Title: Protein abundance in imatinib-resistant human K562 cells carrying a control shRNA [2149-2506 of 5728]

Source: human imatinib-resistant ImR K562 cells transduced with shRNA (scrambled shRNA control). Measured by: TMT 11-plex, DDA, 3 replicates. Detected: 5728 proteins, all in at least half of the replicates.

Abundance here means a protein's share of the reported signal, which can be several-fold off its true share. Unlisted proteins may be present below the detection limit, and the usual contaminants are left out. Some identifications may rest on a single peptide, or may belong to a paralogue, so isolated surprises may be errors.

- HIC2 – Hypermethylated in cancer 2 protein: 48 ppm
- KIFBP – KIF-binding protein: 48 ppm
- MRPL43 – Large ribosomal subunit protein mL43: 48 ppm
- MKRN2 – E3 ubiquitin-protein ligase makorin-2: 48 ppm
- NCBP2 – Nuclear cap-binding protein subunit 2: 48 ppm
- DHX8 – ATP-dependent RNA helicase DHX8: 48 ppm
- ABHD14B – Putative protein-lysine deacylase ABHD14B: 48 ppm
- ARFIP1 – Arfaptin-1: 48 ppm
- NLE1 – Notchless protein homolog 1: 48 ppm
- SUPT6H – Transcription elongation factor SPT6: 48 ppm
- LTN1 – E3 ubiquitin-protein ligase listerin: 48 ppm
- PPP1CB – Serine/threonine-protein phosphatase PP1-beta catalytic subunit: 48 ppm
- SLC35A4 – SLC35A4 upstream open reading frame protein: 48 ppm
- MPST – 3-mercaptopyruvate sulfurtransferase: 48 ppm
- SCARB1 – Scavenger receptor class B member 1: 48 ppm
- ZWILCH – Protein zwilch homolog: 48 ppm
- SQSTM1 – Sequestosome-1: 48 ppm
- POLR2K – DNA-directed RNA polymerases I, II, and III subunit RPABC4: 48 ppm
- GOLGA2 – Golgin subfamily A member 2: 48 ppm
- ERCC6L – DNA excision repair protein ERCC-6-like: 48 ppm
- ARHGDIB – Rho GDP-dissociation inhibitor 2: 48 ppm
- PWP1 – Periodic tryptophan protein 1 homolog: 47 ppm
- SPTB – Spectrin beta chain, erythrocytic: 47 ppm
- LGALS8 – Galectin-8: 47 ppm
- CHMP2A – Charged multivesicular body protein 2a: 47 ppm
- GNB1L – Guanine nucleotide-binding protein subunit beta-like protein 1: 47 ppm
- AMPD2 – AMP deaminase 2: 47 ppm
- ENO2 – Gamma-enolase: 47 ppm
- NDUFA5 – NADH dehydrogenase [ubiquinone] 1 alpha subcomplex subunit 5: 47 ppm
- ZC3H14 – Zinc finger CCCH domain-containing protein 14: 47 ppm
- SSR1 – Translocon-associated protein subunit alpha: 47 ppm
- GNAI2 – Guanine nucleotide-binding protein G(i) subunit alpha-2: 47 ppm
- TRA2A – Transformer-2 protein homolog alpha: 47 ppm
- DBN1 – Drebrin: 47 ppm
- NUP35 – Nucleoporin NUP35: 47 ppm
- CHD1 – Chromodomain-helicase-DNA-binding protein 1: 47 ppm
- GBP4 – Guanylate-binding protein 4: 47 ppm
- RDH13 – Retinol dehydrogenase 13: 47 ppm
- GBE1 – 1,4-alpha-glucan-branching enzyme: 47 ppm
- UTP6 – U3 small nucleolar RNA-associated protein 6 homolog: 47 ppm
- TAMM41 – Phosphatidate cytidylyltransferase, mitochondrial: 47 ppm
- MAEA – E3 ubiquitin-protein transferase MAEA: 47 ppm
- MRPL38 – Large ribosomal subunit protein mL38: 47 ppm
- TRIP6 – Thyroid receptor-interacting protein 6: 47 ppm
- RAB21 – Ras-related protein Rab-21: 47 ppm
- EEA1 – Early endosome antigen 1: 47 ppm
- HACL1 – 2-hydroxyacyl-CoA lyase 1: 47 ppm
- AK6 – Adenylate kinase isoenzyme 6: 47 ppm
- PSPH – Phosphoserine phosphatase: 47 ppm
- HTRA2 – Serine protease HTRA2, mitochondrial: 47 ppm
- HAUS2 – HAUS augmin-like complex subunit 2: 47 ppm
- SQLE – Squalene monooxygenase: 46 ppm
- ATG7 – Ubiquitin-like modifier-activating enzyme ATG7: 46 ppm
- DOCK7 – Dedicator of cytokinesis protein 7: 46 ppm
- PEX14 – Peroxisomal membrane protein PEX14: 46 ppm
- CEP43 – Centrosomal protein 43: 46 ppm
- POLR2C – DNA-directed RNA polymerase II subunit RPB3: 46 ppm
- GFUS – GDP-L-fucose synthase: 46 ppm
- TMED5 – Transmembrane emp24 domain-containing protein 5: 46 ppm
- PSME3IP1 – PSME3-interacting protein: 46 ppm
- HS2ST1 – Heparan sulfate 2-O-sulfotransferase 1: 46 ppm
- RANBP3 – Ran-binding protein 3: 46 ppm
- FAM98A – Protein FAM98A: 46 ppm
- TUBB8 – Tubulin beta-8 chain: 46 ppm
- TFB1M – Dimethyladenosine transferase 1, mitochondrial: 46 ppm
- HDAC2 – Histone deacetylase 2: 46 ppm
- DPF2 – Zinc finger protein ubi-d4: 46 ppm
- CNPY2 – Protein canopy homolog 2: 46 ppm
- EIF1AX – Eukaryotic translation initiation factor 1A, X-chromosomal: 46 ppm
- WDR70 – WD repeat-containing protein 70: 46 ppm
- OSGEP – tRNA N6-adenosine threonylcarbamoyltransferase: 46 ppm
- YRDC – Threonylcarbamoyl-AMP synthase: 46 ppm
- SLC7A1 – High affinity cationic amino acid transporter 1: 46 ppm
- NDUFA9 – NADH dehydrogenase [ubiquinone] 1 alpha subcomplex subunit 9, mitochondrial: 46 ppm
- POLR2L – DNA-directed RNA polymerases I, II, and III subunit RPABC5: 46 ppm
- MAPKAPK2 – MAP kinase-activated protein kinase 2: 46 ppm
- COPS7A – COP9 signalosome complex subunit 7a: 46 ppm
- NUBP1 – Cytosolic Fe-S cluster assembly factor NUBP1: 46 ppm
- PLOD1 – Procollagen-lysine,2-oxoglutarate 5-dioxygenase 1: 46 ppm
- MMTAG2 – Multiple myeloma tumor-associated protein 2: 46 ppm
- SMAP2 – Stromal membrane-associated protein 2: 46 ppm
- NRAS – GTPase NRas: 45 ppm
- MRPL28 – Large ribosomal subunit protein bL28m: 45 ppm
- HNRNPH2 – Heterogeneous nuclear ribonucleoprotein H2: 45 ppm
- EMG1 – Ribosomal RNA small subunit methyltransferase NEP1: 45 ppm
- RANBP9 – Ran-binding protein 9: 45 ppm
- NDC1 – Nucleoporin NDC1: 45 ppm
- UCHL3 – Ubiquitin carboxyl-terminal hydrolase isozyme L3: 45 ppm
- ELP2 – Elongator complex protein 2: 45 ppm
- SEC16A – Protein transport protein Sec16A: 45 ppm
- OGFOD1 – Prolyl 3-hydroxylase OGFOD1: 45 ppm
- STX4 – Syntaxin-4: 45 ppm
- CDC16 – Cell division cycle protein 16 homolog: 45 ppm
- PDCD2L – Programmed cell death protein 2-like: 45 ppm
- CAPZA2 – F-actin-capping protein subunit alpha-2: 45 ppm
- KDM3B – Lysine-specific demethylase 3B: 45 ppm
- GPAA1 – GPI-anchor transamidase component GPAA1: 45 ppm
- DERL1 – Derlin-1: 45 ppm
- GALK1 – Galactokinase: 45 ppm
- TACC3 – Transforming acidic coiled-coil-containing protein 3: 45 ppm
- LRWD1 – Leucine-rich repeat and WD repeat-containing protein 1: 45 ppm
- NT5DC2 – 5'-nucleotidase domain-containing protein 2: 45 ppm
- UBE4B – Ubiquitin conjugation factor E4 B: 45 ppm
- C19orf53 – Leydig cell tumor 10 kDa protein homolog: 45 ppm
- MRPL2 – Large ribosomal subunit protein uL2m: 45 ppm
- FXN – Frataxin, mitochondrial: 45 ppm
- PPP1R10 – Serine/threonine-protein phosphatase 1 regulatory subunit 10: 45 ppm
- PPP2R1B – Serine/threonine-protein phosphatase 2A 65 kDa regulatory subunit A beta isoform: 45 ppm
- URB2 – Unhealthy ribosome biogenesis protein 2 homolog: 45 ppm
- WDHD1 – WD repeat and HMG-box DNA-binding protein 1: 45 ppm
- HDAC6 – Protein deacetylase HDAC6: 45 ppm
- CRYZL1 – Quinone oxidoreductase-like protein 1: 44 ppm
- IPO8 – Importin-8: 44 ppm
- INTS3 – Integrator complex subunit 3: 44 ppm
- CARHSP1 – Calcium-regulated heat-stable protein 1: 44 ppm
- FANCD2 – Fanconi anemia group D2 protein: 44 ppm
- FBXO7 – F-box only protein 7: 44 ppm
- STRBP – Spermatid perinuclear RNA-binding protein: 44 ppm
- UBE2G1 – Ubiquitin-conjugating enzyme E2 G1: 44 ppm
- NFYC – Nuclear transcription factor Y subunit gamma: 44 ppm
- OTUD4 – OTU domain-containing protein 4: 44 ppm
- CD59 – CD59 glycoprotein: 44 ppm
- TPRKB – EKC/KEOPS complex subunit TPRKB: 44 ppm
- GTSF1 – Gametocyte-specific factor 1: 44 ppm
- MRPL9 – Large ribosomal subunit protein bL9m: 44 ppm
- SRI – Sorcin: 44 ppm
- ADRM1 – Proteasomal ubiquitin receptor ADRM1: 44 ppm
- GLG1 – Golgi apparatus protein 1: 44 ppm
- PGRMC2 – Membrane-associated progesterone receptor component 2: 44 ppm
- ATP6AP1 – V-type proton ATPase subunit S1: 44 ppm
- BTF3L4 – Transcription factor BTF3 homolog 4: 44 ppm
- TRIM24 – Transcription intermediary factor 1-alpha: 44 ppm
- GID8 – Glucose-induced degradation protein 8 homolog: 44 ppm
- RPS27L – Ribosomal protein eS27-like: 44 ppm
- PIGS – GPI-anchor transamidase component PIGS: 44 ppm
- CLASP2 – CLIP-associating protein 2: 44 ppm
- LSS – Lanosterol synthase: 44 ppm
- STAT6 – Signal transducer and activator of transcription 6: 44 ppm
- CLINT1 – Clathrin interactor 1: 44 ppm
- ATP5MK – ATP synthase F(0) complex subunit k, mitochondrial: 43 ppm
- SRFBP1 – Serum response factor-binding protein 1: 43 ppm
- MYO1D – Unconventional myosin-Id: 43 ppm
- FASTKD5 – FAST kinase domain-containing protein 5, mitochondrial: 43 ppm
- NDUFB10 – NADH dehydrogenase [ubiquinone] 1 beta subcomplex subunit 10: 43 ppm
- ASTN2 – Astrotactin-2: 43 ppm
- CENPV – Centromere protein V: 43 ppm
- PPP4R3A – Serine/threonine-protein phosphatase 4 regulatory subunit 3A: 43 ppm
- DHX16 – Pre-mRNA-splicing factor ATP-dependent RNA helicase DHX16: 43 ppm
- EPHX1 – Epoxide hydrolase 1: 43 ppm
- TOE1 – Target of EGR1 protein 1: 43 ppm
- EXOC4 – Exocyst complex component 4: 43 ppm
- NUP85 – Nuclear pore complex protein Nup85: 43 ppm
- NDUFA2 – NADH dehydrogenase [ubiquinone] 1 alpha subcomplex subunit 2: 43 ppm
- GALNT7 – N-acetylgalactosaminyltransferase 7: 43 ppm
- MARK3 – MAP/microtubule affinity-regulating kinase 3: 43 ppm
- SLBP – Histone RNA hairpin-binding protein: 43 ppm
- HEBP2 – Heme-binding protein 2: 43 ppm
- GNPAT – Dihydroxyacetone phosphate acyltransferase: 43 ppm
- BCAS2 – Pre-mRNA-splicing factor SPF27: 43 ppm
- MTHFR – Methylenetetrahydrofolate reductase (NADPH): 43 ppm
- NENF – Neudesin: 43 ppm
- SPTLC2 – Serine palmitoyltransferase 2: 43 ppm
- CELF1 – CUGBP Elav-like family member 1: 43 ppm
- ARGLU1 – Arginine and glutamate-rich protein 1: 43 ppm
- NELFA – Negative elongation factor A: 43 ppm
- RNASEH2C – Ribonuclease H2 subunit C: 43 ppm
- PATL1 – Protein PAT1 homolog 1: 42 ppm
- GALK2 – N-acetylgalactosamine kinase: 42 ppm
- SMARCB1 – SWI/SNF-related matrix-associated actin-dependent regulator of chromatin subfamily B member 1: 42 ppm
- CWC22 – Pre-mRNA-splicing factor CWC22 homolog: 42 ppm
- POLR3A – DNA-directed RNA polymerase III subunit RPC1: 42 ppm
- TATDN1 – Deoxyribonuclease TATDN1: 42 ppm
- SH3GLB1 – Endophilin-B1: 42 ppm
- CRNKL1 – Crooked neck-like protein 1: 42 ppm
- SDF4 – 45 kDa calcium-binding protein: 42 ppm
- PPIP5K2 – Inositol hexakisphosphate and diphosphoinositol-pentakisphosphate kinase 2: 42 ppm
- QKI – KH domain-containing RNA-binding protein QKI: 42 ppm
- GNAS – Guanine nucleotide-binding protein G(s) subunit alpha isoforms short: 42 ppm
- DDX41 – Probable ATP-dependent RNA helicase DDX41: 42 ppm
- MTPN – Myotrophin: 42 ppm
- SNX1 – Sorting nexin-1: 42 ppm
- LMTK2 – Serine/threonine-protein kinase LMTK2: 42 ppm
- ARID3A – AT-rich interactive domain-containing protein 3A: 42 ppm
- DNAJA3 – DnaJ homolog subfamily A member 3, mitochondrial: 42 ppm
- PLPBP – Pyridoxal phosphate homeostasis protein: 42 ppm
- PHKB – Phosphorylase b kinase regulatory subunit beta: 42 ppm
- POFUT1 – GDP-fucose protein O-fucosyltransferase 1: 42 ppm
- SLK – STE20-like serine/threonine-protein kinase: 42 ppm
- GPD1L – Glycerol-3-phosphate dehydrogenase 1-like protein: 42 ppm
- MRPL45 – Large ribosomal subunit protein mL45: 42 ppm
- FIS1 – Mitochondrial fission 1 protein: 42 ppm
- GGCT – Gamma-glutamylcyclotransferase: 42 ppm
- ADI1 – Acireductone dioxygenase: 42 ppm
- SCYL2 – SCY1-like protein 2: 42 ppm
- ATP6V1D – V-type proton ATPase subunit D: 42 ppm
- HSDL2 – Hydroxysteroid dehydrogenase-like protein 2: 42 ppm
- TRIM33 – E3 ubiquitin-protein ligase TRIM33: 42 ppm
- SF3B4 – Splicing factor 3B subunit 4: 42 ppm
- DDX28 – Probable ATP-dependent RNA helicase DDX28: 42 ppm
- TBC1D15 – TBC1 domain family member 15: 42 ppm
- IRGQ – Immunity-related GTPase family Q protein: 42 ppm
- GP1BB – Platelet glycoprotein Ib beta chain: 41 ppm
- UBE4A – Ubiquitin conjugation factor E4 A: 41 ppm
- IMP3 – U3 small nucleolar ribonucleoprotein protein IMP3: 41 ppm
- USP22 – Ubiquitin carboxyl-terminal hydrolase 22: 41 ppm
- RFC1 – Replication factor C subunit 1: 41 ppm
- SMPD4 – Sphingomyelin phosphodiesterase 4: 41 ppm
- KIF15 – Kinesin-like protein KIF15: 41 ppm
- RABGGTA – Geranylgeranyl transferase type-2 subunit alpha: 41 ppm
- PTP4A2 – Protein tyrosine phosphatase type IVA 2: 41 ppm
- GBF1 – Golgi-specific brefeldin A-resistance guanine nucleotide exchange factor 1: 41 ppm
- PQBP1 – Polyglutamine-binding protein 1: 41 ppm
- TSFM – Elongation factor Ts, mitochondrial: 41 ppm
- NELFB – Negative elongation factor B: 41 ppm
- VAMP3 – Vesicle-associated membrane protein 3: 41 ppm
- PARN – Poly(A)-specific ribonuclease PARN: 41 ppm
- TXN2 – Thioredoxin, mitochondrial: 41 ppm
- SRRM1 – Serine/arginine repetitive matrix protein 1: 41 ppm
- PPP2R5E – Serine/threonine-protein phosphatase 2A 56 kDa regulatory subunit epsilon isoform: 41 ppm
- MRPS10 – Small ribosomal subunit protein uS10m: 41 ppm
- ATG4B – Cysteine protease ATG4B: 41 ppm
- TMEM263 – Transmembrane protein 263: 41 ppm
- THOC6 – THO complex subunit 6: 41 ppm
- PIP4K2A – Phosphatidylinositol 5-phosphate 4-kinase type-2 alpha: 41 ppm
- SARG – Specifically androgen-regulated gene protein: 41 ppm
- KRTCAP2 – Dolichyl-diphosphooligosaccharide--protein glycosyltransferase subunit KCP2: 41 ppm
- MRPL57 – Large ribosomal subunit protein mL63: 41 ppm
- GTF2H3 – General transcription factor IIH subunit 3: 41 ppm
- FLAD1 – FAD synthase: 41 ppm
- PBRM1 – Protein polybromo-1: 41 ppm
- MRPS24 – Small ribosomal subunit protein uS3m: 41 ppm
- DRG2 – Developmentally-regulated GTP-binding protein 2: 41 ppm
- ZNF385A – Zinc finger protein 385A: 41 ppm
- SLC25A11 – Mitochondrial 2-oxoglutarate/malate carrier protein: 41 ppm
- POLB – DNA polymerase beta: 41 ppm
- BRAP – BRCA1-associated protein: 41 ppm
- WRN – Bifunctional 3'-5' exonuclease/ATP-dependent helicase WRN: 41 ppm
- CCS – Copper chaperone for superoxide dismutase: 41 ppm
- NXF1 – Nuclear RNA export factor 1: 41 ppm
- NOA1 – Nitric oxide-associated protein 1: 40 ppm
- NDUFA7 – NADH dehydrogenase [ubiquinone] 1 alpha subcomplex subunit 7: 40 ppm
- MEPCE – 7SK snRNA methylphosphate capping enzyme: 40 ppm
- PSAP – Prosaposin: 40 ppm
- MED15 – Mediator of RNA polymerase II transcription subunit 15: 40 ppm
- QRICH1 – Transcriptional regulator QRICH1: 40 ppm
- COPS7B – COP9 signalosome complex subunit 7b: 40 ppm
- DCAF13 – DDB1- and CUL4-associated factor 13: 40 ppm
- PURA – Transcriptional activator protein Pur-alpha: 40 ppm
- EXOSC6 – Exosome complex component MTR3: 40 ppm
- ACAA1 – 3-ketoacyl-CoA thiolase, peroxisomal: 40 ppm
- CLCC1 – Chloride channel CLIC-like protein 1: 40 ppm
- CHEK1 – Serine/threonine-protein kinase Chk1: 40 ppm
- TXNRD2 – Thioredoxin reductase 2, mitochondrial: 40 ppm
- H2AC21 – Histone H2A type 2-B: 40 ppm
- BOLA3 – BolA-like protein 3: 40 ppm
- EEFSEC – Selenocysteine-specific elongation factor: 40 ppm
- TOR1A – Torsin-1A: 40 ppm
- IQGAP2 – Ras GTPase-activating-like protein IQGAP2: 40 ppm
- COA7 – Cytochrome c oxidase assembly factor 7: 40 ppm
- PRPF38A – Pre-mRNA-splicing factor 38A: 40 ppm
- MSI2 – RNA-binding protein Musashi homolog 2: 40 ppm
- ACSS2 – Acetyl-coenzyme A synthetase, cytoplasmic: 40 ppm
- ITM2A – Integral membrane protein 2A: 40 ppm
- PNPO – Pyridoxine-5'-phosphate oxidase: 40 ppm
- PLS1 – Plastin-1: 40 ppm
- UGDH – UDP-glucose 6-dehydrogenase: 40 ppm
- MRPL13 – Large ribosomal subunit protein uL13m: 40 ppm
- NHLRC2 – NHL repeat-containing protein 2: 40 ppm
- ZMYM3 – Zinc finger MYM-type protein 3: 39 ppm
- MRPS26 – Small ribosomal subunit protein mS26: 39 ppm
- TARS2 – Threonine--tRNA ligase, mitochondrial: 39 ppm
- NDUFAF4 – NADH dehydrogenase [ubiquinone] 1 alpha subcomplex assembly factor 4: 39 ppm
- RABL3 – Rab-like protein 3: 39 ppm
- ELP4 – Elongator complex protein 4: 39 ppm
- SPC25 – Kinetochore protein Spc25: 39 ppm
- P3H1 – Prolyl 3-hydroxylase 1: 39 ppm
- CUTC – Copper homeostasis protein cutC homolog: 39 ppm
- CYP51A1 – Lanosterol 14-alpha demethylase: 39 ppm
- PTER – N-acetyltaurine hydrolase: 39 ppm
- AGPAT3 – 1-acyl-sn-glycerol-3-phosphate acyltransferase gamma: 39 ppm
- MARCKSL1 – MARCKS-related protein: 39 ppm
- ACOT9 – Acyl-coenzyme A thioesterase 9, mitochondrial: 39 ppm
- JUP – Junction plakoglobin: 39 ppm
- XAB2 – Pre-mRNA-splicing factor SYF1: 39 ppm
- LCP2 – Lymphocyte cytosolic protein 2: 39 ppm
- MSH5 – MutS protein homolog 5: 39 ppm
- RAC2 – Ras-related C3 botulinum toxin substrate 2: 39 ppm
- ABHD10 – Palmitoyl-protein thioesterase ABHD10, mitochondrial: 39 ppm
- UQCR10 – Cytochrome b-c1 complex subunit 9: 39 ppm
- AQR – RNA helicase aquarius: 39 ppm
- GDI1 – Rab GDP dissociation inhibitor alpha: 39 ppm
- ARMC8 – Armadillo repeat-containing protein 8: 39 ppm
- STX3 – Syntaxin-3: 39 ppm
- HDDC2 – 5'-deoxynucleotidase HDDC2: 39 ppm
- PEF1 – Peflin: 39 ppm
- SLC16A1 – Monocarboxylate transporter 1: 39 ppm
- DDX52 – Probable ATP-dependent RNA helicase DDX52: 39 ppm
- ABCF3 – ATP-binding cassette sub-family F member 3: 39 ppm
- MCTS1 – Malignant T-cell-amplified sequence 1: 38 ppm
- EIF2D – Eukaryotic translation initiation factor 2D: 38 ppm
- TRRAP – Transformation/transcription domain-associated protein: 38 ppm
- OGFR – Opioid growth factor receptor: 38 ppm
- THG1L – Probable tRNA(His) guanylyltransferase: 38 ppm
- HIRA – Protein HIRA: 38 ppm
- SAAL1 – Protein SAAL1: 38 ppm
- SPART – Spartin: 38 ppm
- DPAGT1 – UDP-N-acetylglucosamine--dolichyl-phosphate N-acetylglucosaminephosphotransferase: 38 ppm
- AKAP17A – A-kinase anchor protein 17A: 38 ppm
- DOCK8 – Dedicator of cytokinesis protein 8: 38 ppm
- EXOC3 – Exocyst complex component 3: 38 ppm
- UTP25 – U3 small nucleolar RNA-associated protein 25 homolog: 38 ppm
- ADISSP – Adipose-secreted signaling protein: 38 ppm
- MORF4L2 – Mortality factor 4-like protein 2: 38 ppm
- RPS6KA1 – Ribosomal protein S6 kinase alpha-1: 38 ppm
- SLX9 – Ribosome biogenesis protein SLX9 homolog: 38 ppm
- ZC3H18 – Zinc finger CCCH domain-containing protein 18: 38 ppm
- MRPL16 – Large ribosomal subunit protein uL16m: 38 ppm
- IDI1 – Isopentenyl-diphosphate Delta-isomerase 1: 38 ppm
- POMP – Proteasome maturation protein: 38 ppm
- CERT1 – Ceramide transfer protein: 38 ppm
- NOL8 – Nucleolar protein 8: 38 ppm
- TAB1 – TGF-beta-activated kinase 1 and MAP3K7-binding protein 1: 38 ppm
- SMN1 – Survival motor neuron protein: 38 ppm
- GGH – Gamma-glutamyl hydrolase: 38 ppm
- CLIC2 – Chloride intracellular channel protein 2: 38 ppm
- EXOC1 – Exocyst complex component 1: 38 ppm
- YES1 – Tyrosine-protein kinase Yes: 38 ppm
- AARS2 – Alanine--tRNA ligase, mitochondrial: 38 ppm
- RBM27 – RNA-binding protein 27: 38 ppm
- FAM114A2 – Protein FAM114A2: 38 ppm
- SEPTIN5 – Septin-5: 38 ppm
- TELO2 – Telomere length regulation protein TEL2 homolog: 38 ppm
- ZBTB11 – Zinc finger and BTB domain-containing protein 11: 38 ppm
- MIA3 – Transport and Golgi organization protein 1 homolog: 37 ppm
- PPP4R1 – Serine/threonine-protein phosphatase 4 regulatory subunit 1: 37 ppm
- PFDN6 – Prefoldin subunit 6: 37 ppm
- PEA15 – Astrocytic phosphoprotein PEA-15: 37 ppm
- NIT2 – Omega-amidase NIT2: 37 ppm
- ARHGAP18 – Rho GTPase-activating protein 18: 37 ppm
- PIK3C3 – Phosphatidylinositol 3-kinase catalytic subunit type 3: 37 ppm
- SLC4A1AP – Kanadaptin: 37 ppm
- DUSP23 – Dual specificity protein phosphatase 23: 37 ppm
- BTAF1 – TATA-binding protein-associated factor 172: 37 ppm
- ADD1 – Alpha-adducin: 37 ppm
- RBM22 – Pre-mRNA-splicing factor RBM22: 37 ppm
- LIG3 – DNA ligase 3: 37 ppm
- SCAMP2 – Secretory carrier-associated membrane protein 2: 37 ppm
- TRMT112 – Multifunctional methyltransferase subunit TRM112-like protein: 37 ppm
- TRAM1 – Translocating chain-associated membrane protein 1: 37 ppm
- FNTA – Protein farnesyltransferase/geranylgeranyltransferase type-1 subunit alpha: 37 ppm
- ATAD2 – ATPase family AAA domain-containing protein 2: 37 ppm
- MRPS35 – Small ribosomal subunit protein mS35: 37 ppm
- RIDA – 2-iminobutanoate/2-iminopropanoate deaminase: 37 ppm
- WASHC2A – WASH complex subunit 2A: 37 ppm
- MLH1 – DNA mismatch repair protein Mlh1: 37 ppm
- ATP6V0A2 – V-type proton ATPase 116 kDa subunit a 2: 37 ppm
- HGH1 – Protein HGH1 homolog: 37 ppm
- SAP30BP – SAP30-binding protein: 37 ppm